RTCB knockout versus control in interferon-alpha-treated human A549 lung cells (rows 1–202 of 405)

RTCB is the catalytic subunit of the tRNA-splicing ligase complex, which joins tRNA halves after intron removal. It also ligates XBP1 mRNA during the unfolded protein response. Human A549 lung adenocarcinoma cells lacking RTCB after CRISPR–Cas9 editing were compared with cells carrying a non-targeting guide. Both were pre-treated with interferon alpha to induce interferon-stimulated genes, and whole-cell proteomes were measured.

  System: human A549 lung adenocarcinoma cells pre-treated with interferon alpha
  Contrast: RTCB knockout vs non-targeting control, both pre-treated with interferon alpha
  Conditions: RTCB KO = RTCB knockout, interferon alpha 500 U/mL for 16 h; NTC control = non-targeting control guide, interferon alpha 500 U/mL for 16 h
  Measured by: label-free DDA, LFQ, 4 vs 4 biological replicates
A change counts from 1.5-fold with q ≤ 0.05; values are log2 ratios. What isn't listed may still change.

Of 3769 proteins tested, 201 were higher and 204 lower in “RTCB KO” than in “NTC control”.

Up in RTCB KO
HACD2 (Very-long-chain (3R)-3-hydroxyacyl-CoA dehydratase 2) [Q6Y1H2]: +4.0; FAU (Ubiquitin-like FUBI-ribosomal protein eS30 fusion protein) [P62861]: +2.4; COX7C (Cytochrome c oxidase subunit 7C, mitochondrial) [P15954]: +2.2; ATP5MF (ATP synthase F(0) complex subunit f, mitochondrial) [P56134]: +1.7; SCYL1 (N-terminal kinase-like protein) [Q96KG9]: +1.7; PCK2 (Phosphoenolpyruvate carboxykinase [GTP], mitochondrial) [Q16822]: +1.5; SCRN2 (Secernin-2) [Q96FV2]: +1.5; FN1 (Fibronectin) [P02751]: +1.5; ANXA13 (Annexin A13) [P27216]: +1.4; FAS (Tumor necrosis factor receptor superfamily member 6) [P25445]: +1.3; S100P (Protein S100-P) [P25815]: +1.3; SLC1A4 (Neutral amino acid transporter A) [P43007]: +1.2; MRPL10 (Large ribosomal subunit protein uL10m) [Q7Z7H8]: +1.2.
PHGDH (D-3-phosphoglycerate dehydrogenase) [O43175]: +1.1; CMBL (Carboxymethylenebutenolidase homolog) [Q96DG6]: +1.1; ASNS (Asparagine synthetase [glutamine-hydrolyzing]) [P08243]: +1.1; TTC27 (Tetratricopeptide repeat protein 27) [Q6P3X3]: +1.1; NVL (Nuclear valosin-containing protein-like) [O15381]: +1.1; LAMP1 (Lysosome-associated membrane glycoprotein 1) [P11279]: +1.1; ALAD (Delta-aminolevulinic acid dehydratase) [P13716]: +1.1; SH3BGRL3 (SH3 domain-binding glutamic acid-rich-like protein 3) [Q9H299]: +1.1; SYNJ2BP (Synaptojanin-2-binding protein) [P57105]: +1.0; PTPRJ (Receptor-type tyrosine-protein phosphatase eta) [Q12913]: +1.0; LPGAT1 (Acyl-CoA:lysophosphatidylglycerol acyltransferase 1) [Q92604]: +1.0; RETSAT (All-trans-retinol 13,14-reductase) [Q6NUM9]: +1.0; MGST3 (Glutathione S-transferase 3, mitochondrial) [O14880]: +1.0.
VAMP8 (Vesicle-associated membrane protein 8) [Q9BV40]: +1.0; RDH13 (Retinol dehydrogenase 13) [Q8NBN7]: +1.0; TMEM59 (Transmembrane protein 59) [Q9BXS4]: +1.0; C11orf68 (UPF0696 protein C11orf68) [Q9H3H3]: +1.0; ATG16L1 (Autophagy-related protein 16-1) [Q676U5]: +1.0; SCAMP1 (Secretory carrier-associated membrane protein 1) [O15126]: +1.0; FAHD1 (Oxaloacetate tautomerase FAHD1, mitochondrial) [Q6P587]: +1.0; ATP6V0D1 (V-type proton ATPase subunit d 1) [P61421]: +1.0; PSPH (Phosphoserine phosphatase) [P78330]: +0.9; KCNAB2 (Voltage-gated potassium channel subunit beta-2) [Q13303]: +0.9; ASL (Argininosuccinate lyase) [P04424]: +0.9; GNG12 (Guanine nucleotide-binding protein G(I)/G(S)/G(O) subunit gamma-12) [Q9UBI6]: +0.9; PRNP (Major prion protein) [P04156]: +0.9.
ASAH1 (Acid ceramidase) [Q13510]: +0.9; ATP5ME (ATP synthase F(0) complex subunit e, mitochondrial) [P56385]: +0.9; HINT2 (Adenosine 5'-monophosphoramidase HINT2) [Q9BX68]: +0.9; SLC25A12 (Electrogenic aspartate/glutamate antiporter SLC25A12, mitochondrial) [O75746]: +0.9; AK3 (GTP:AMP phosphotransferase AK3, mitochondrial) [Q9UIJ7]: +0.9; NDUFA7 (NADH dehydrogenase [ubiquinone] 1 alpha subcomplex subunit 7) [O95182]: +0.9; CYB5R1 (NADH-cytochrome b5 reductase 1) [Q9UHQ9]: +0.9; EIF4EBP1 (Eukaryotic translation initiation factor 4E-binding protein 1) [Q13541]: +0.9; ALDH2 (Aldehyde dehydrogenase, mitochondrial) [P05091]: +0.8; RAP1GAP (Rap1 GTPase-activating protein 1) [P47736]: +0.8; CD63 (CD63 antigen) [P08962]: +0.8; NDUFS4 (NADH dehydrogenase [ubiquinone] iron-sulfur protein 4, mitochondrial) [O43181]: +0.8.

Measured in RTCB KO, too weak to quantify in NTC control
ATP5MJ (ATP synthase F(0) complex subunit j, mitochondrial) [P56378]: 4/4 replicates; PPIL4 (Peptidyl-prolyl cis-trans isomerase-like 4) [Q8WUA2]: 4/4 replicates; H1-4 (Histone H1.4) [P10412]: 4/4 replicates; KIF3B (Kinesin-like protein KIF3B) [O15066]: 4/4 replicates; ATP5IF1 (ATPase inhibitor, mitochondrial) [Q9UII2]: 4/4 replicates; DNPH1 (5-hydroxymethyl-dUMP N-hydrolase) [O43598]: 4/4 replicates; ARMC10 (Armadillo repeat-containing protein 10) [Q8N2F6]: 4/4 replicates; HMGN4 (High mobility group nucleosome-binding domain-containing protein 4) [O00479]: 4/4 replicates; CDC42BPA (Serine/threonine-protein kinase MRCK alpha) [Q5VT25]: 4/4 replicates; LSM8 (U6 snRNA-associated Sm-like protein LSm8) [O95777]: 4/4 replicates; ATRIP (ATR-interacting protein) [Q8WXE1]: 4/4 replicates; PEX19 (Peroxisomal biogenesis factor 19) [P40855]: 4/4 replicates; LSM4 (U6 snRNA-associated Sm-like protein LSm4) [Q9Y4Z0]: 4/4 replicates; ARGLU1 (Arginine and glutamate-rich protein 1) [Q9NWB6]: 4/4 replicates; ZC3H18 (Zinc finger CCCH domain-containing protein 18) [Q86VM9]: 4/4 replicates; FLYWCH2 (FLYWCH family member 2) [Q96CP2]: 4/4 replicates; POF1B (Protein POF1B) [Q8WVV4]: 4/4 replicates; TSPAN3 (Tetraspanin-3) [O60637]: 4/4 replicates; VMA21 (Vacuolar ATPase assembly integral membrane protein VMA21) [Q3ZAQ7]: 4/4 replicates; HTRA2 (Serine protease HTRA2, mitochondrial) [O43464]: 4/4 replicates; PGGT1B (Geranylgeranyl transferase type-1 subunit beta) [P53609]: 4/4 replicates.
CBS (Cystathionine beta-synthase) [P35520]: 4/4 replicates; COX7A2L (Cytochrome c oxidase subunit 7A2-like, mitochondrial) [O14548]: 4/4 replicates; GPAA1 (GPI-anchor transamidase component GPAA1) [O43292]: 4/4 replicates; ODR4 (Protein odr-4 homolog) [Q5SWX8]: 4/4 replicates; GABARAP/GABARAPL1 (Gamma-aminobutyric acid receptor-associated protein) [O95166]: 4/4 replicates; RAP1GDS1 (Rap1 GTPase-GDP dissociation stimulator 1) [P52306]: 4/4 replicates; BCL2L1 (Bcl-2-like protein 1) [Q07817]: 4/4 replicates; GUK1 (Guanylate kinase) [Q16774]: 4/4 replicates; DNAJC5 (DnaJ homolog subfamily C member 5) [Q9H3Z4]: 4/4 replicates; TBC1D4 (TBC1 domain family member 4) [O60343]: 4/4 replicates; EED (Polycomb protein EED) [O75530]: 4/4 replicates; IVD (Isovaleryl-CoA dehydrogenase, mitochondrial) [P26440]: 4/4 replicates; RIOK3 (Serine/threonine-protein kinase RIO3) [O14730]: 4/4 replicates; NDUFA3 (NADH dehydrogenase [ubiquinone] 1 alpha subcomplex subunit 3) [O95167]: 4/4 replicates; GSTZ1 (Maleylacetoacetate isomerase) [O43708]: 4/4 replicates; CSGALNACT1 (Chondroitin sulfate N-acetylgalactosaminyltransferase 1) [Q8TDX6]: 4/4 replicates; DVL2 (Segment polarity protein dishevelled homolog DVL-2) [O14641]: 4/4 replicates; NCBP3 (Nuclear cap-binding protein subunit 3) [Q53F19]: 4/4 replicates; ATG3 (Ubiquitin-like-conjugating enzyme ATG3) [Q9NT62]: 4/4 replicates; PTPN9 (Tyrosine-protein phosphatase non-receptor type 9) [P43378]: 4/4 replicates; IRS2 (Insulin receptor substrate 2) [Q9Y4H2]: 4/4 replicates.
RP2 (Protein XRP2) [O75695]: 4/4 replicates; TM9SF1 (Transmembrane 9 superfamily member 1) [O15321]: 4/4 replicates; ECHDC1 (Ethylmalonyl-CoA decarboxylase) [Q9NTX5]: 4/4 replicates; HK1 (Hexokinase-1) [P19367]: 4/4 replicates; STK26 (Serine/threonine-protein kinase 26) [Q9P289]: 4/4 replicates; TMEM230 (Transmembrane protein 230) [Q96A57]: 4/4 replicates; PEDS1 (Plasmanylethanolamine desaturase 1) [A5PLL7]: 4/4 replicates; SPPL2A (Signal peptide peptidase-like 2A) [Q8TCT8]: 4/4 replicates; KLC4 (Kinesin light chain 4) [Q9NSK0]: 4/4 replicates; TAB1 (TGF-beta-activated kinase 1 and MAP3K7-binding protein 1) [Q15750]: 4/4 replicates.

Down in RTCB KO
RTCB (RNA-splicing ligase RtcB homolog) [Q9Y3I0]: -4.7; DDX1 (ATP-dependent RNA helicase DDX1) [Q92499]: -3.4; RTRAF (RNA transcription, translation and transport factor protein) [Q9Y224]: -2.1; HLA-B (HLA class I histocompatibility antigen, B alpha chain) [P01889]: -2.1; ECD (Protein ecdysoneless homolog) [O95905]: -1.9; TIMM17A (Mitochondrial import inner membrane translocase subunit Tim17-A) [Q99595]: -1.8; POLA1 (DNA polymerase alpha catalytic subunit) [P09884]: -1.7; PCLAF (PCNA-associated factor) [Q15004]: -1.6; UBE2T (Ubiquitin-conjugating enzyme E2 T) [Q9NPD8]: -1.6; CYP51A1 (Lanosterol 14-alpha demethylase) [Q16850]: -1.6; TRIP4 (Activating signal cointegrator 1) [Q15650]: -1.5; UBE2S (Ubiquitin-conjugating enzyme E2 S) [Q16763]: -1.5; HMGCS1 (Hydroxymethylglutaryl-CoA synthase, cytoplasmic) [Q01581]: -1.5; FAM98A (Protein FAM98A) [Q8NCA5]: -1.5; DCAF1 (DDB1- and CUL4-associated factor 1) [Q9Y4B6]: -1.4; CEBPB (CCAAT/enhancer-binding protein beta) [P17676]: -1.4; RRM2 (Ribonucleoside-diphosphate reductase subunit M2) [P31350]: -1.4; PTMA (Prothymosin alpha) [P06454]: -1.3; MT-ND4 (NADH-ubiquinone oxidoreductase chain 4) [P03905]: -1.3; FDFT1 (Squalene synthase) [P37268]: -1.3; TYMS (Thymidylate synthase) [P04818]: -1.3; MRPL11 (Large ribosomal subunit protein uL11m) [Q9Y3B7]: -1.2.
TPX2 (Targeting protein for Xklp2) [Q9ULW0]: -1.2; KPNA2 (Importin subunit alpha-1) [P52292]: -1.2; AURKB (Aurora kinase B) [Q96GD4]: -1.2; MKI67 (Proliferation marker protein Ki-67) [P46013]: -1.2; TRAFD1 (TRAF-type zinc finger domain-containing protein 1) [O14545]: -1.1; HSBP1 (Heat shock factor-binding protein 1) [O75506]: -1.1; PBK (Lymphokine-activated killer T-cell-originated protein kinase) [Q96KB5]: -1.1; ATAD2 (ATPase family AAA domain-containing protein 2) [Q6PL18]: -1.1; MX1 (Interferon-induced GTP-binding protein Mx1) [P20591]: -1.1; FADS2 (Acyl-CoA 6-desaturase) [O95864]: -1.1; KIF11 (Kinesin-like protein KIF11) [P52732]: -1.1; LYAR (Cell growth-regulating nucleolar protein) [Q9NX58]: -1.0; GEMIN4 (Gem-associated protein 4) [P57678]: -1.0; FADS1 (Acyl-CoA (8-3)-desaturase) [O60427]: -1.0; RGS10 (Regulator of G-protein signaling 10) [O43665]: -1.0; YRDC (Threonylcarbamoyl-AMP synthase) [Q86U90]: -1.0; CKS1B (Cyclin-dependent kinases regulatory subunit 1) [P61024]: -1.0; KIF23 (Kinesin-like protein KIF23) [Q02241]: -1.0; IFIT5 (Interferon-induced protein with tetratricopeptide repeats 5) [Q13325]: -1.0; DHFR (Dihydrofolate reductase) [P00374]: -1.0; TOP2A (DNA topoisomerase 2-alpha) [P11388]: -1.0; FANCI (Fanconi anemia group I protein) [Q9NVI1]: -1.0.
SLC16A1 (Monocarboxylate transporter 1) [P53985]: -1.0; UBE2A (Ubiquitin-conjugating enzyme E2 A) [P49459]: -1.0; SP110 (Sp110 nuclear body protein) [Q9HB58]: -1.0; RRM1 (Ribonucleoside-diphosphate reductase large subunit) [P23921]: -0.9; ISG20 (Interferon-stimulated gene 20 kDa protein) [Q96AZ6]: -0.9; MORF4L2 (Mortality factor 4-like protein 2) [Q15014]: -0.9; POMP (Proteasome maturation protein) [Q9Y244]: -0.9; MRPL16 (Large ribosomal subunit protein uL16m) [Q9NX20]: -0.9.

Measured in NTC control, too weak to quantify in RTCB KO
CHCHD2/CHCHD2P9 (Coiled-coil-helix-coiled-coil-helix domain-containing protein 2) [Q9Y6H1]: 4/4 replicates; RPL22L1 (Ribosomal protein eL22-like) [Q6P5R6]: 4/4 replicates; RABGGTA (Geranylgeranyl transferase type-2 subunit alpha) [Q92696]: 4/4 replicates; ATP5MK (ATP synthase F(0) complex subunit k, mitochondrial) [Q96IX5]: 4/4 replicates; SSR1 (Translocon-associated protein subunit alpha) [P43307]: 4/4 replicates; CNPY3 (Protein canopy homolog 3) [Q9BT09]: 4/4 replicates; RPS6KB1 (Ribosomal protein S6 kinase beta-1) [P23443]: 4/4 replicates; NDUFC2/NDUFC2-KCTD14 (NADH dehydrogenase [ubiquinone] 1 subunit C2) [O95298]: 4/4 replicates; PLK1 (Serine/threonine-protein kinase PLK1) [P53350]: 4/4 replicates; EXOSC6 (Exosome complex component MTR3) [Q5RKV6]: 4/4 replicates; CDK7 (Cyclin-dependent kinase 7) [P50613]: 4/4 replicates; POLE4 (DNA polymerase epsilon subunit 4) [Q9NR33]: 4/4 replicates; ARL6IP4 (ADP-ribosylation factor-like protein 6-interacting protein 4) [Q66PJ3]: 4/4 replicates; RUFY1 (RUN and FYVE domain-containing protein 1) [Q96T51]: 4/4 replicates; MRPS33 (Small ribosomal subunit protein mS33) [Q9Y291]: 4/4 replicates; DNAJC1 (DnaJ homolog subfamily C member 1) [Q96KC8]: 4/4 replicates; RLIG1 (RNA ligase 1) [Q8N999]: 4/4 replicates; PAAF1 (Proteasomal ATPase-associated factor 1) [Q9BRP4]: 4/4 replicates; RHOT2 (Mitochondrial Rho GTPase 2) [Q8IXI1]: 4/4 replicates; LIN7C (Protein lin-7 homolog C) [Q9NUP9]: 4/4 replicates; PLOD1 (Procollagen-lysine,2-oxoglutarate 5-dioxygenase 1) [Q02809]: 4/4 replicates; C2orf49 (Ashwin) [Q9BVC5]: 4/4 replicates; PIK3C2A (Phosphatidylinositol 4-phosphate 3-kinase C2 domain-containing subunit alpha) [O00443]: 4/4 replicates; CETN2 (Centrin-2) [P41208]: 4/4 replicates.
PIGK (GPI-anchor transamidase) [Q92643]: 4/4 replicates; CAMSAP1 (Calmodulin-regulated spectrin-associated protein 1) [Q5T5Y3]: 4/4 replicates; RNF181 (E3 ubiquitin-protein ligase RNF181) [Q9P0P0]: 4/4 replicates; CRNKL1 (Crooked neck-like protein 1) [Q9BZJ0]: 4/4 replicates; DLGAP5 (Disks large-associated protein 5) [Q15398]: 4/4 replicates; TCF12 (Transcription factor 12) [Q99081]: 4/4 replicates; VPS53 (Vacuolar protein sorting-associated protein 53 homolog) [Q5VIR6]: 4/4 replicates; TRIM26 (Tripartite motif-containing protein 26) [Q12899]: 4/4 replicates; SMARCA2/SMARCA4 (SWI/SNF-related matrix-associated actin-dependent regulator of chromatin subfamily A member 2) [P51531]: 4/4 replicates; SMARCB1 (SWI/SNF-related matrix-associated actin-dependent regulator of chromatin subfamily B member 1) [Q12824]: 4/4 replicates; TDRD7 (Tudor domain-containing protein 7) [Q8NHU6]: 4/4 replicates; CHD8 (Chromodomain-helicase-DNA-binding protein 8) [Q9HCK8]: 4/4 replicates; GGA3 (ADP-ribosylation factor-binding protein GGA3) [Q9NZ52]: 4/4 replicates; PCF11 (Pre-mRNA cleavage complex 2 protein Pcf11) [O94913]: 4/4 replicates; XRCC4 (DNA repair protein XRCC4) [Q13426]: 4/4 replicates; ACSF3 (Malonate--CoA ligase ACSF3, mitochondrial) [Q4G176]: 4/4 replicates; CCDC90B (Coiled-coil domain-containing protein 90B, mitochondrial) [Q9GZT6]: 4/4 replicates; CHEK1 (Serine/threonine-protein kinase Chk1) [O14757]: 4/4 replicates; ERCC2 (General transcription and DNA repair factor IIH helicase subunit XPD) [P18074]: 4/4 replicates; UBR2 (E3 ubiquitin-protein ligase UBR2) [Q8IWV8]: 4/4 replicates; DDX59 (Probable ATP-dependent RNA helicase DDX59) [Q5T1V6]: 4/4 replicates; KIFC1 (Kinesin-like protein KIFC1) [Q9BW19]: 4/4 replicates; SNX7 (Sorting nexin-7) [Q9UNH6]: 4/4 replicates.

RTCB itself falls sharply, and so do its ligase-complex partners DDX1 and RTRAF, in line with the complex being destabilised without its catalytic subunit; the DDX1-binding protein FAM98A also falls. Targets of the amino-acid stress factor ATF4 rise, including ASNS, PHGDH, PCK2 and SLC1A4. Markers of proliferation (MKI67, AURKB, TPX2, RRM2, TYMS) and cholesterol synthesis enzymes (HMGCS1, CYP51A1, FDFT1, SQLE) go down, although RTCB loss did not significantly slow cell growth over 72 h in this study.